Suberylglycine

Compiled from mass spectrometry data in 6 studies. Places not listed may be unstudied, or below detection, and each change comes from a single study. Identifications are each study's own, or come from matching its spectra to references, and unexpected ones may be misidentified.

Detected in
- urine (Homo sapiens); 2 studies
- liver (Mus musculus); 1 study
- urine (Mus musculus); 1 study
- urine (Mus musculus with Bacteroides thetaiotaomicron with Collinsella aerofaciens with Eubacterium rectale with Parabacteroides distasonis with Edwardsiella tarda); 1 study
- urine (Mus musculus with Bacteroides thetaiotaomicron with Collinsella aerofaciens with Eubacterium rectale with Parabacteroides distasonis with Edwardsiella tarda with Clostridium sporogenes); 1 study
- urine (Mus musculus with Bacteroides thetaiotaomicron); 1 study
- urine (Mus musculus with Clostridium sporogenes); 1 study
- urine (Mus musculus with Anaerostipes sp.); 1 study
- urine (Mus musculus with Citrobacter portucalensis); 1 study
- feces (Mus musculus); 1 study
- wine (Vitis vinifera); 1 study

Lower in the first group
- six-member bacterial community vs germ-free, in urine of adult male Swiss Webster mice: 1.7× (n=3)